Title: Yersinia pestis rpsC – Small ribosomal subunit protein uS3

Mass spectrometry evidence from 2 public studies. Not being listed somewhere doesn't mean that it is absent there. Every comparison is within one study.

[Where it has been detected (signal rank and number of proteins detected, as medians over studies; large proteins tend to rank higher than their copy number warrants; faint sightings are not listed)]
- cultured cells; #9 of 1600 (1 study)
- flea proventriculus (Yersinia pestis with Xenopsylla cheopis); #61 of 1300 (1 study)

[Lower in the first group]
- hdfR deletion vs wild type, grown at 21 °C — Yersinia pestis KIM10+ grown in LB broth at 21 °C to mid-exponential phase — 1.6-fold (n=5)